Miox (Inositol oxygenase), Rattus norvegicus

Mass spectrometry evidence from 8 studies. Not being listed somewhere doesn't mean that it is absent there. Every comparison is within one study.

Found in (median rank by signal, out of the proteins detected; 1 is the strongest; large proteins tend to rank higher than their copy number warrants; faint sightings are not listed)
• kidney — #490 of 4000 (6 studies, 320 to 720)
• kidney tubules — #890 of 5900 (1 study)
• urine — #540 of 1900 (1 study)
• glomerulus — #2000 of 6200 (1 study)

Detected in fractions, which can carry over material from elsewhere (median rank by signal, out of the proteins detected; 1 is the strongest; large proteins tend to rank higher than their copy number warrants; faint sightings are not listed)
• juxtamedullary renal cortex, depleted of abundant proteins — #180 of 1500 (1 study)
• outer renal cortex, depleted of abundant proteins — #180 of 1500 (1 study)

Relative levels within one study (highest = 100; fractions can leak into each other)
• kidney 100, liver 34
• kidney 100

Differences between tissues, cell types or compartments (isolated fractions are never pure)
• Rattus norvegicus | kidney vs liver | quantified only in kidney (n=3)
• Rattus norvegicus | tubules vs glomeruli, after ex vivo perifusion | 5.2× higher (n=3)
• Rattus norvegicus | testis vs kidney | quantified only in kidney (n=4)